Danio rerio appl2 (DCC-interacting protein 13-beta)

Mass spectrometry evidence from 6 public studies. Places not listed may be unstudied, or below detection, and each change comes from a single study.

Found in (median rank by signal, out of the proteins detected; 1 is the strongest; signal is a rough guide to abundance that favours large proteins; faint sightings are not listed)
- sperm [no. 1300 of 4700 (1 study)]
- liver [no. 2500 of 5200 (1 study)]
- larva [no. 3500 of 6000 (1 study)]
- larval trunk [no. 4000 of 6800 (1 study)]
- PAC2 cells [no. 4000 of 6400 (1 study)]
- embryo [no. 4700 of 7700 (1 study)]

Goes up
- day 14 (stationary phase) vs day 8 (exponential phase) [zebrafish PAC2 embryonic cell line cultured cells]: 1.5-fold (n=4)
- day 28 (late stationary phase) vs day 4 (early exponential phase) [zebrafish PAC2 embryonic cell line cultured cells]: 2.3-fold (n=3)
- day 18 (early stationary phase) vs day 7 (mid-exponential phase) [zebrafish PAC2 embryonic cell line cultured cells]: 1.8-fold (n=3)